# TG 14:0_34:0

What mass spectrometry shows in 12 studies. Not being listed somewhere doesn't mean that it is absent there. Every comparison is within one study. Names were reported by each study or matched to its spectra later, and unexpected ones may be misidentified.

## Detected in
• blood plasma (Homo sapiens): 3 studies
• blood serum (Bos taurus): 1 study
• blood serum (Homo sapiens): 1 study
• umbilical cord blood plasma (Homo sapiens): 1 study
• MCF-7 cells (Homo sapiens): 1 study
• T-47D cells (Homo sapiens): 1 study
• A549 cells (Homo sapiens): 1 study
• bone marrow-derived macrophages (Mus musculus): 1 study
• blood plasma (Mus musculus): 1 study
• liver (Mus musculus): 1 study
• white adipose tissue (Myotis lucifugus): 1 study

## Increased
• long-chain triglyceride ketogenic diet vs control diet — plasma of mice bearing A375 human melanoma xenografts — 6.6x (n=11)
• LCT-MCT ketogenic diet vs control diet — plasma of mice bearing A375 human melanoma xenografts — 5x (n=10)
• long-chain triglyceride ketogenic diet vs control diet — plasma of mice bearing WM3000 human melanoma xenografts — 14x (n=12)
• LCT-MCT ketogenic diet vs control diet — plasma of mice bearing WM3000 human melanoma xenografts — 11x (n=12); this study has 2 more such comparisons
• acetylated LDL preload vs untreated — bone marrow-derived macrophages from male C57BL/6J mice — 11x (n=4)
• TLR2 ligand (48 h) vs untreated — bone marrow-derived macrophages from male C57BL/6J mice — 4.9x (n=4)
• TLR3 ligand (48 h) vs untreated — bone marrow-derived macrophages from male C57BL/6J mice — 31x (n=4)
• TLR4 ligand (48 h) vs untreated — bone marrow-derived macrophages from male C57BL/6J mice — 83x (n=4); this study has 5 more such comparisons
• TLR2 ligand (24 h) vs untreated — bone marrow-derived macrophages differentiated in culture from C57BL/6J mice — 1.9x (n=4)
• TLR3 ligand (24 h) vs untreated — bone marrow-derived macrophages differentiated in culture from C57BL/6J mice — 1.8x (n=4)
• TLR4 ligand (24 h) vs untreated — bone marrow-derived macrophages differentiated in culture from C57BL/6J mice — 2.7x (n=4)
• TLR7 ligand (24 h) vs untreated — bone marrow-derived macrophages differentiated in culture from C57BL/6J mice — 1.9x (n=4); this study has 6 more such comparisons
• TLR2 ligand (48 h) vs untreated, wild type — bone marrow-derived macrophages from C57BL/6J mice — 5.9x (n=4)
• TLR3 ligand (48 h) vs untreated, wild type — bone marrow-derived macrophages from C57BL/6J mice — 14x (n=3)
• TLR4 ligand (48 h) vs untreated, wild type — bone marrow-derived macrophages from C57BL/6J mice — 31x (n=4)
• TLR2 ligand (48 h) vs untreated, TRIF knockout — bone marrow-derived macrophages from C57BL/6J mice — 4.4x (n=4); this study has 2 more such comparisons
• TLR2 ligand (48 h) vs untreated — bone marrow-derived macrophages from C57BL/6J mice — 5.7x (n=4)
• TLR3 ligand (48 h) vs untreated — bone marrow-derived macrophages from C57BL/6J mice — 31x (n=4)
• TLR4 ligand (48 h) vs untreated — bone marrow-derived macrophages from C57BL/6J mice — 42x (n=4)
• TLR7 ligand (48 h) vs untreated — bone marrow-derived macrophages from C57BL/6J mice — 29x (n=4); this study has 2 more such comparisons
• interferon-beta vs untreated — bone marrow-derived macrophages from C57BL/6J mice, wild-type — 2.5x (n=4)
• interferon-gamma vs untreated — bone marrow-derived macrophages from C57BL/6J mice, wild-type — 1.8x (n=4)
• TLR3 ligand vs untreated — bone marrow-derived macrophages from C57BL/6J mice, wild-type — 10x (n=4)
• TLR4 ligand vs untreated — bone marrow-derived macrophages from C57BL/6J mice, wild-type — 16x (n=4); this study has 4 more such comparisons
• chronic 10% CCl4 vs olive oil control — liver of adult male mice — 1.7x (n=6)
• giredestrant (2 days) vs DMSO — human MCF-7 breast cancer cells — 1.5x (n=4)
• giredestrant (1 nM, 7 days) vs DMSO — human MCF-7 breast cancer cells — 1.9x (n=4)
• giredestrant plus palbociclib (7 days) vs DMSO — human MCF-7 breast cancer cells — 3.1x (n=4)

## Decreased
• doxycycline vs no doxycycline, luciferase construct — human A549 lung cancer cells with doxycycline-inducible NRF2 shRNA and rescue construct — 1.7x (n=4)
• giredestrant (1 nM, 7 days) vs DMSO — human T-47D breast cancer cells — 1.5x (n=4)
• giredestrant plus palbociclib (7 days) vs DMSO — human T-47D breast cancer cells — 1.6x (n=4)